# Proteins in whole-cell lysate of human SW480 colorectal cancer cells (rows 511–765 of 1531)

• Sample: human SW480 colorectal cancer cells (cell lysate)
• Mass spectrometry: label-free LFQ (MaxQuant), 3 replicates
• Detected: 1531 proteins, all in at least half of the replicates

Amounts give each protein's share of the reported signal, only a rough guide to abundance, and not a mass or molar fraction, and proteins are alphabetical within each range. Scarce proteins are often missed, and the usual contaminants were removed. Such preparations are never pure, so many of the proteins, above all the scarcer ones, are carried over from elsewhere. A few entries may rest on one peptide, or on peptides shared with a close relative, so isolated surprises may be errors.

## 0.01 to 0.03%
ABCE1 (ATP-binding cassette sub-family E member 1): known location: cytoplasm and mitochondrion; ABHD14B (Putative protein-lysine deacylase ABHD14B): known location: cytoplasm and nucleus; ACAT1 (Acetyl-CoA acetyltransferase, mitochondrial): known location: mitochondrion; ACAT2 (Acetyl-CoA acetyltransferase, cytosolic): known location: cytoplasm and cytosol; ACIN1 (Apoptotic chromatin condensation inducer in the nucleus); ACOT7 (Cytosolic acyl coenzyme A thioester hydrolase): known location: cytoplasm and cytosol; ACP1 (Low molecular weight phosphotyrosine protein phosphatase): known location: cytoplasm; ACTR1A (Alpha-centractin): known location: cytoplasm and cytoskeleton; ADSL (Adenylosuccinate lyase (ASL) (EC 4.3.2.2) (Adenylosuccinase)); AKR1A1 (Aldo-keto reductase family 1 member A1): known location: cytoplasm and cytosol; ALDH2 (Aldehyde dehydrogenase, mitochondrial): known location: mitochondrion; ALDOC (Fructose-bisphosphate aldolase C); ANXA4 (Annexin A4): known location: zymogen granule membrane; ANXA6 (Annexin A6): known location: cytoplasm and melanosome.
ANXA7 (Annexin A7); APEX1 (DNA repair nuclease/redox regulator APEX1): known location: nucleus and nucleolus; API5 (Apoptosis inhibitor 5): known location: nucleus and cytoplasm; ARCN1 (Coatomer subunit delta): known location: cytoplasm and Golgi; ARPC3 (Actin-related protein 2/3 complex subunit 3): known location: cytoplasm and cytoskeleton; ARPC5 (Actin-related protein 2/3 complex subunit 5): known location: cytoplasm and cytoskeleton; ARPC5L (Actin-related protein 2/3 complex subunit 5-like protein): known location: cytoplasm and cytoskeleton; ASNS (Asparagine synthetase [glutamine-hydrolyzing]); ATP2A2 (Sarcoplasmic/endoplasmic reticulum calcium ATPase 2): known location: endoplasmic reticulum and sarcoplasmic reticulum membrane; ATP5F1C (ATP synthase F(1) complex subunit gamma, mitochondrial): known location: mitochondrion; ATP5PB (ATP synthase peripheral stalk subunit b, mitochondrial): known location: mitochondrion; ATP6V1B2 (V-type proton ATPase subunit B, brain isoform): known location: apical cell membrane and melanosome; BCAP31 (B-cell receptor-associated protein 31): known location: endoplasmic reticulum; BCLAF1 (Bcl-2-associated transcription factor 1).
BUB3 (Mitotic checkpoint protein BUB3); CAPN1 (Calpain-1 catalytic subunit): known location: cytoplasm and cell membrane; CAPN2 (Calpain-2 catalytic subunit): known location: cytoplasm and cell membrane; CAPZA2 (F-actin-capping protein subunit alpha-2); CCAR2 (Cell cycle and apoptosis regulator protein 2): known location: nucleus and cytoplasm; CKAP5 (Cytoskeleton-associated protein 5): known location: cytoplasm and cytoskeleton; CNP (2',3'-cyclic-nucleotide 3'-phosphodiesterase): known location: membrane and melanosome; COPB2 (Coatomer subunit beta'): known location: cytoplasm and cytosol; COX4I1 (Cytochrome c oxidase subunit 4 isoform 1, mitochondrial): known location: mitochondrion; COX5A (Cytochrome c oxidase subunit 5A, mitochondrial): known location: mitochondrion; CPNE1 (Copine-1); CRK (Adapter molecule crk): known location: cytoplasm and cell membrane; CSNK2A1 (Casein kinase II subunit alpha); CSRP1 (Cysteine and glycine-rich protein 1): known location: nucleus.
CTNND1 (Catenin delta-1); CTPS1 (CTP synthase 1): known location: cytoplasm and cytosol; DDX6 (Probable ATP-dependent RNA helicase DDX6): known location: cytoplasm and p-body; DEK (Protein DEK): known location: nucleus; DKC1 (H/ACA ribonucleoprotein complex subunit DKC1): known location: nucleus and nucleolus; DLD (Dihydrolipoyl dehydrogenase, mitochondrial): known location: mitochondrion and nucleus; DNAJB1 (DnaJ homolog subfamily B member 1): known location: cytoplasm and nucleus; DPP3 (Dipeptidyl peptidase 3 (EC 3.4.14.4) (Dipeptidyl aminopeptidase III) (Dipeptidyl peptidase III)); DYNLL1 (Dynein light chain 1, cytoplasmic): known location: cytoplasm and cytoskeleton; EDC4 (Enhancer of mRNA-decapping protein 4): known location: cytoplasm and p-body; EEF1A2 (Elongation factor 1-alpha 2): known location: endoplasmic reticulum; EFHD2 (EF-hand domain-containing protein D2): known location: membrane raft; EHD1 (EH domain-containing protein 1): known location: recycling endosome membrane and early endosome membrane; EIF3C (Eukaryotic translation initiation factor 3 subunit C): known location: cytoplasm.
EIF3E (Eukaryotic translation initiation factor 3 subunit E): known location: cytoplasm and nucleus; EIF3I (Eukaryotic translation initiation factor 3 subunit I): known location: cytoplasm; EIF3K (Eukaryotic translation initiation factor 3 subunit K): known location: nucleus and cytoplasm; EIF3L (Eukaryotic translation initiation factor 3 subunit L); EIF3M (Eukaryotic translation initiation factor 3 subunit M): known location: cytoplasm; EIF3S3 (Eukaryotic translation initiation factor 3 subunit H (eIF3h) (Eukaryotic translation initiation factor 3 subunit 3) (eIF-3 gamma) (eIF3 p40 subunit)); EIF4B (Eukaryotic translation initiation factor 4B); EIF4G2 (Eukaryotic translation initiation factor 4 gamma 2 (Eukaryotic translation initiation factor 4 gamma, 2, isoform CRA_b)); ENO2 (Gamma-enolase): known location: cytoplasm and cell membrane; EPB41L2 (Band 4.1-like protein 2); ESD (S-formylglutathione hydrolase): known location: cytoplasm and cytoplasmic vesicle; ETF1 (Eukaryotic peptide chain release factor subunit 1): known location: cytoplasm; EWSR1 (RNA-binding protein EWS); FARSB (Phenylalanine--tRNA ligase beta subunit): known location: cytoplasm.
FAU (40S ribosomal protein S30); FH (Fumarate hydratase, mitochondrial): known location: mitochondrion and cytoplasm; FKBP1A (Peptidyl-prolyl cis-trans isomerase FKBP1A): known location: cytoplasm and cytosol; FKBP3 (Peptidyl-prolyl cis-trans isomerase FKBP3): known location: nucleus; GCN1 (Stalled ribosome sensor GCN1): known location: cytoplasm; GFPT1 (Glutamine--fructose-6-phosphate aminotransferase [isomerizing] 1); GLO1 (Lactoylglutathione lyase); GLOD4 (Glyoxalase domain-containing protein 4): known location: mitochondrion; GLRX3 (Glutaredoxin-3): known location: cytoplasm and cytosol; GLS (Glutaminase kidney isoform, mitochondrial): known location: mitochondrion and cytoplasm; GMDS (GDP-mannose 4,6 dehydratase); GMPS (GMP synthase [glutamine-hydrolyzing]): known location: cytoplasm and cytosol; GNB2 (Guanine nucleotide-binding protein G(I)/G(S)/G(T) subunit beta-2): known location: cytoplasm and perinuclear region; GNPDA1 (Glucosamine-6-phosphate deaminase 1): known location: cytoplasm.
GOT1 (Aspartate aminotransferase, cytoplasmic): known location: cytoplasm; GRB2 (Growth factor receptor-bound protein 2): known location: nucleus and cytoplasm; GRHPR (Glyoxylate reductase/hydroxypyruvate reductase); GRPEL1 (GrpE protein homolog 1, mitochondrial): known location: mitochondrion; GSPT1 (Eukaryotic peptide chain release factor GTP-binding subunit ERF3A); GSS (Glutathione synthetase); GSTK1 (Glutathione S-transferase kappa 1): known location: peroxisome; HADHB (Trifunctional enzyme subunit beta, mitochondrial): known location: mitochondrion and endoplasmic reticulum; HLA-A (HLA class I histocompatibility antigen, A alpha chain): known location: cell membrane and endoplasmic reticulum; HNRNPDL (Heterogeneous nuclear ribonucleoprotein D-like): known location: nucleus and cytoplasm; HNRNPUL1 (Heterogeneous nuclear ribonucleoprotein U-like protein 1); HUWE1 (E3 ubiquitin-protein ligase HUWE1): known location: cytoplasm and nucleus; IGF2BP1 (Insulin-like growth factor 2 mRNA-binding protein 1): known location: nucleus and cytoplasm; IPO4 (Importin-4): known location: cytoplasm and nucleus.
ITPA (Inosine triphosphate pyrophosphatase): known location: cytoplasm; KRAS (GTPase KRas): known location: cell membrane and endomembrane system; LAP3 (Cytosol aminopeptidase): known location: cytoplasm; LARS1 (Leucine--tRNA ligase, cytoplasmic): known location: cytoplasm; LGALS3BP (Galectin-3-binding protein): known location: secreted and extracellular space; LMNB2 (Lamin-B2): known location: nucleus; LONP1 (Lon protease homolog, mitochondrial (EC 3.4.21.-) (Lon protease-like protein) (LONP) (Mitochondrial ATP-dependent protease Lon) (Serine protease 15)); LUC7L2 (Putative RNA-binding protein Luc7-like 2): known location: nucleus and nucleoplasm; MAGOHB (Protein mago nashi homolog 2): known location: nucleus; MAP4 (Microtubule-associated protein 4): known location: cytoplasm and cytoskeleton; MCTS1 (Malignant T-cell-amplified sequence 1): known location: cytoplasm; MT-CO2 (Cytochrome c oxidase subunit 2): known location: mitochondrion; MTHFD1L (Monofunctional C1-tetrahydrofolate synthase, mitochondrial); MTREX (Exosome RNA helicase MTR4): known location: nucleus and nucleoplasm.
MYBBP1A (Myb-binding protein 1A): known location: cytoplasm and nucleus; MYOF (Myoferlin): known location: cell membrane and nucleus; NAMPT (Nicotinamide phosphoribosyltransferase): known location: nucleus and cytoplasm; NANS (N-acetylneuraminate-9-phosphate synthase); NAP1L4 (Nucleosome assembly protein 1-like 4): known location: nucleus and cytoplasm; NAT10 (RNA cytidine acetyltransferase): known location: nucleus and nucleolus; NHERF1 (Na(+)/H(+) exchange regulatory cofactor NHE-RF1): known location: cytoplasm and apical cell membrane; NNT (NAD(P) transhydrogenase, mitochondrial): known location: mitochondrion; NOLC1 (Nucleolar and coiled-body phosphoprotein 1): known location: nucleus and nucleolus; NOP2 (28S rRNA (cytosine(4447)-C(5))-methyltransferase): known location: nucleus and nucleolus; NOP56 (Nucleolar protein 56): known location: nucleus and nucleolus; NOP58 (Nucleolar protein 58): known location: nucleus and nucleolus; NPC2 (Epididymal secretory protein E1); NPEPPS (Aminopeptidase (EC 3.4.11.-)).
NSUN2 (RNA cytosine C(5)-methyltransferase NSUN2): known location: nucleus and nucleolus; NUDT5 (ADP-sugar pyrophosphatase); NUMA1 (Nuclear mitotic apparatus protein 1): known location: nucleus and nucleoplasm; NUTF2 (Nuclear transport factor 2): known location: cytoplasm and cytosol; OAT (Ornithine aminotransferase, mitochondrial): known location: mitochondrion; OTUB1 (Ubiquitin thioesterase OTUB1); PABPN1 (Polyadenylate-binding protein 2): known location: nucleus and cytoplasm; PAFAH1B2 (Platelet-activating factor acetylhydrolase IB subunit alpha2): known location: cytoplasm; PCMT1 (Protein-L-isoaspartate O-methyltransferase (EC 2.1.1.77)); PDCD6 (Programmed cell death protein 6): known location: endoplasmic reticulum and cytoplasmic vesicle; PGLS (6-phosphogluconolactonase): known location: cytoplasm; PHGDH (D-3-phosphoglycerate dehydrogenase); PITPNB (Phosphatidylinositol transfer protein beta isoform): known location: Golgi and endoplasmic reticulum; PPM1G (Protein phosphatase 1G): known location: cytoplasm and membrane.
PPME1 (Protein phosphatase methylesterase 1); PRDX4 (Peroxiredoxin-4): known location: cytoplasm and endoplasmic reticulum; PRMT5 (Protein arginine N-methyltransferase 5): known location: cytoplasm and nucleus; PRPS2 (Ribose-phosphate pyrophosphokinase 2); PSMB1 (Proteasome subunit beta type-1): known location: cytoplasm and nucleus; PSMB2 (Proteasome subunit beta type-2): known location: cytoplasm and nucleus; PSMB3 (Proteasome subunit beta type-3): known location: cytoplasm and nucleus; PSMB4 (Proteasome subunit beta type-4): known location: cytoplasm and nucleus; PSMB6 (Proteasome subunit beta type-6): known location: cytoplasm and nucleus; PSMC1 (26S proteasome regulatory subunit 4): known location: cytoplasm and nucleus; PSMC3 (26S proteasome regulatory subunit 6A); PSMC4 (26S proteasome regulatory subunit 6B): known location: cytoplasm and nucleus; PSMC6 (26S proteasome regulatory subunit 10B): known location: cytoplasm and nucleus; PSMD1 (26S proteasome non-ATPase regulatory subunit 1).
PSMD12 (26S proteasome non-ATPase regulatory subunit 12); PSMD13 (26S proteasome non-ATPase regulatory subunit 13); PSMD14 (26S proteasome non-ATPase regulatory subunit 14); PSMD6 (26S proteasome non-ATPase regulatory subunit 6); PSMD7 (26S proteasome non-ATPase regulatory subunit 7); PSMD8 (26S proteasome non-ATPase regulatory subunit 8); PSMG2 (Proteasome assembly chaperone 2): known location: nucleus; PUF60 (Poly(U)-binding-splicing factor PUF60); PYCR1 (Pyrroline-5-carboxylate reductase 1, mitochondrial): known location: mitochondrion; QARS1 (Glutamine--tRNA ligase): known location: cytoplasm and cytosol; QDPR (Dihydropteridine reductase); RAB14 (Ras-related protein Rab-14): known location: recycling endosome and early endosome membrane; RAB1B (Ras-related protein Rab-1B): known location: cytoplasm and membrane; RAB2A (Ras-related protein Rab-2A): known location: endoplasmic reticulum and melanosome.
RAD23B (UV excision repair protein RAD23 homolog B): known location: nucleus and cytoplasm; RANGAP1 (Ran GTPase-activating protein 1): known location: cytoplasm and nucleus; RAP1B (Ras-related protein Rap-1b): known location: cell membrane and cytoplasm; RARS1 (Arginine--tRNA ligase, cytoplasmic): known location: cytoplasm and cytosol; RBM14 (RNA-binding protein 14): known location: nucleus and nucleolus; RBM39 (RNA-binding protein 39): known location: nucleus; RBM8A (RNA-binding protein 8A): known location: nucleus and cytoplasm; RCC1 (Regulator of chromosome condensation): known location: nucleus and chromosome; RDX (Radixin): known location: cell membrane and cytoplasm; RECQL (ATP-dependent DNA helicase Q1): known location: nucleus; RNH1 (Ribonuclease inhibitor): known location: cytoplasm and nucleus; RPA1 (Replication protein A 70 kDa DNA-binding subunit): known location: nucleus and pml body; RPL29 (Large ribosomal subunit protein eL29): known location: cytoplasm; RPL34 (Large ribosomal subunit protein eL34): known location: cytoplasm and cytosol.
RPL37A (60S ribosomal protein L37a (Ribosomal protein L37a, isoform CRA_c)); RPL38 (60S ribosomal protein L38); RPS15 (40S ribosomal protein S15); RPS21 (40S ribosomal protein S21); RPS24 (40S ribosomal protein S24); RSL1D1 (Ribosomal L1 domain-containing protein 1): known location: nucleus and nucleolus; RTN4 (Reticulon-4): known location: endoplasmic reticulum and cell membrane; S100A6 (Protein S100 (S100 calcium-binding protein)); SAFB (Scaffold attachment factor B1): known location: nucleus; SARNP (SAP domain-containing ribonucleoprotein): known location: nucleus; SARS (Serine--tRNA ligase, cytoplasmic); SDHA (Succinate dehydrogenase [ubiquinone] flavoprotein subunit, mitochondrial): known location: mitochondrion; SEPTIN11 (Septin 11, isoform CRA_b (Septin-11)); SEPTIN2 (Septin-2): known location: cytoplasm and cytoskeleton.
SEPTIN7 (Septin-7); SERPINB1 (Leukocyte elastase inhibitor): known location: secreted and cytoplasm; SF1 (Splicing factor 1): known location: nucleus; SF3A1 (Splicing factor 3A subunit 1): known location: nucleus; SF3A3 (Splicing factor 3A subunit 3): known location: nucleus; SFXN1 (Sideroflexin-1): known location: mitochondrion; SLC25A11 (Mitochondrial 2-oxoglutarate/malate carrier protein); SLC25A13 (Electrogenic aspartate/glutamate antiporter SLC25A13, mitochondrial): known location: mitochondrion; SLC7A5 (Large neutral amino acids transporter small subunit 1): known location: apical cell membrane and cell membrane; SMARCA5 (SWI/SNF-related matrix-associated actin-dependent regulator of chromatin subfamily A member 5): known location: nucleus and chromosome; SNRPA (U1 small nuclear ribonucleoprotein A): known location: nucleus; SNRPE (Small nuclear ribonucleoprotein E): known location: cytoplasm and cytosol; SNU13 (NHP2-like protein 1); SORD (Sorbitol dehydrogenase): known location: mitochondrion and cell projection.
SRP14 (Signal recognition particle 14 kDa protein): known location: cytoplasm; SRP68 (Signal recognition particle subunit SRP68): known location: cytoplasm and nucleus; SRP72 (Signal recognition particle subunit SRP72): known location: cytoplasm and endoplasmic reticulum; SRRT (Serrate RNA effector molecule homolog): known location: nucleus and nucleoplasm; SRSF10 (Serine/arginine-rich-splicing factor 10); SRSF2 (Serine/arginine-rich-splicing factor 2); SRSF6 (Serine/arginine-rich splicing factor 6): known location: nucleus; STOML2 (Stomatin-like protein 2, mitochondrial): known location: cell membrane and mitochondrion; STT3A (Dolichyl-diphosphooligosaccharide--protein glycosyltransferase subunit STT3A): known location: endoplasmic reticulum; SUMO2 (Small ubiquitin-related modifier 2): known location: nucleus and pml body; TARDBP (TAR DNA-binding protein 43): known location: nucleus and cytoplasm; TBCA (Tubulin-specific chaperone A); TFAM (Transcription factor A, mitochondrial): known location: mitochondrion; TKFC (Triokinase/FMN cyclase).
TMED10 (Transmembrane emp24 domain-containing protein 10): known location: endoplasmic reticulum and Golgi; TMPO (Lamina-associated polypeptide 2, isoforms beta/gamma): known location: nucleus and cytoplasm; TNPO1 (Transportin-1): known location: cytoplasm and nucleus; TOMM22 (Mitochondrial import receptor subunit TOM22 homolog): known location: mitochondrion; TOMM34 (Mitochondrial import receptor subunit TOM34): known location: cytoplasm and mitochondrion; TOMM40 (Mitochondrial import receptor subunit TOM40 homolog): known location: mitochondrion; TOP2B (DNA topoisomerase 2 (EC 5.99.1.3)); TPD52L2 (Tumor protein D54); TPP2 (Tripeptidyl-peptidase 2): known location: cytoplasm and nucleus; TPR (Nucleoprotein TPR): known location: nucleus and nuclear pore complex; TRA2B (Transformer-2 protein homolog beta): known location: nucleus; TSN (Translin); TTLL12 (Tubulin--tyrosine ligase-like protein 12): known location: cytoplasm and midbody; TUBA1A (Tubulin alpha-1A chain): known location: cytoplasm and cytoskeleton.
TUBB3 (Tubulin beta-3 chain): known location: cytoplasm and cytoskeleton; TWF2 (Twinfilin-2): known location: cytoplasm and cytoskeleton; U2AF1L5 (Splicing factor U2AF 35 kDa subunit-like protein (U2 small nuclear RNA auxiliary factor 1-like protein 5)); UBA2 (SUMO-activating enzyme subunit 2): known location: cytoplasm and nucleus; UBE2K (Ubiquitin-conjugating enzyme E2 K): known location: cytoplasm; UBE2L3 (Ubiquitin-conjugating enzyme E2 L3): known location: nucleus and cytoplasm; UCHL3 (Ubiquitin carboxyl-terminal hydrolase isozyme L3): known location: cytoplasm; UPF1 (Regulator of nonsense transcripts 1): known location: cytoplasm and p-body; UQCRC1 (Cytochrome b-c1 complex subunit 1, mitochondrial): known location: mitochondrion; USP14 (Ubiquitin carboxyl-terminal hydrolase 14): known location: cytoplasm and cell membrane; USP5 (Ubiquitin carboxyl-terminal hydrolase 5): known location: cytoplasm and stress granule; VAPA (Vesicle-associated membrane protein-associated protein A): known location: endoplasmic reticulum and cell membrane; VAPB (Vesicle-associated membrane protein-associated protein B/C): known location: endoplasmic reticulum; VPS35 (Vacuolar protein sorting-associated protein 35): known location: cytoplasm and membrane.
WARS1 (Tryptophan--tRNA ligase, cytoplasmic): known location: cytoplasm; XRN2 (5'-3' exoribonuclease 2): known location: nucleus and nucleolus; YWHAH (14-3-3 protein eta).